== Cholesterol, cholesteryl esters and glycerolipids in entorhinal cortex of aged APOE3/3 mice ==

Entorhinal cortex was dissected from 14-15 month-old male targeted-replacement mice homozygous for human APOE3, the common, neutral-risk allele. Lipids were extracted with MTBE/methanol and measured by targeted multiple-reaction monitoring in normal-phase positive mode. This mode covers free cholesterol, oxysterols, cholesteryl esters, diacylglycerols and triacylglycerols.

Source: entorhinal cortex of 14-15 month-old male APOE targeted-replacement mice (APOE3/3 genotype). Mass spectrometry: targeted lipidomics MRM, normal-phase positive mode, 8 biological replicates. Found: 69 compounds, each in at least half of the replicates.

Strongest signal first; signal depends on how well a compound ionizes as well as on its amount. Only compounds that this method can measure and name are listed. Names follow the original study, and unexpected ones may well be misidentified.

  Cholesterol
  CE 20:4
  CE 18:2
  DG 38:4_18:0
  DG 16:0_16:0
  DG 16:0_18:1
  27-Hydroxycholesterol
  24-Hydroxycholesterol
  DG 16:0_18:0
  CE 22:6
  DG 18:0_18:1
  DG 18:1_18:1
  TG 52:1_18:0
  CE 18:1
  TG 50:3_16:1
  TG 52:3_18:1
  TG 54:4_18:1
  DG 16:0_18:2
  TG 48:1_16:0
  DG 16:1_18:1
  DG 14:0_14:0
  TG 52:0_18:0
  TG 54:4_20:4
  DG 16:0_16:1
  TG 50:2_16:1
  TG 52:4_18:1
  DG 18:1_18:2
  TG 54:5_20:4
  CE 22:5
  CE 16:1
  TG 54:5_18:1
  CE 20:3
  TG 56:5_20:4
  CE 16:0
  DG 14:0_16:0
  TG 58:9_22:6
  DG 18:0_18:2
  DG 38:4_18:1
  TG 56:4_20:4
  TG 58:8_22:6
  TG 50:1_16:1
  TG 54:2_18:0
  CE 22:4
  TG 56:5_18:1
  DG 16:1_16:1
  TG 52:2_18:0
  TG 56:8_20:4
  TG 54:3_18:0
  CE 18:0
  DG 18:0_20:1
  TG 56:6_20:4
  TG 56:7_20:4
  TG 54:1_18:0
  TG 56:4_18:1
  CE 20:2
  TG 54:6_20:4
  TG 54:6_18:1 — detected in 7 of 8
  TG 52:5_20:4
  CE 20:1
  TG 56:3_18:1
  TG 54:0_18:0
  TG 60:9_22:6
  TG 52:5_18:1
  DG 14:0_16:1
  TG 54:7_20:4
  TG 58:5_20:4
  TG 60:8_22:6
  TG 54:7_18:1
  TG 60:7_22:6 — detected in 6 of 8

Free cholesterol dwarfs every other signal, as expected for brain, where most cholesterol is unesterified and held in myelin. The arachidonoyl and linoleoyl cholesteryl esters lead the esters, and 24-hydroxycholesterol is prominent; it is the brain-specific elimination product of cholesterol, made by neuronal CYP46A1.